# Os08g0433300 (Os08g0433300 protein), Oryza sativa

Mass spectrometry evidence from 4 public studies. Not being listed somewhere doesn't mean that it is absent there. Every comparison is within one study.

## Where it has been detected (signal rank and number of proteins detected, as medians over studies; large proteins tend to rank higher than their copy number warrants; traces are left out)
shoot: rank 3000 of 4300 (1 study)
shoot (Oryza sativa with Rhizoctonia solani): rank 3000 of 4300 (1 study)
leaf: rank 4000 of 7500 (3 studies, 3500 to 5700)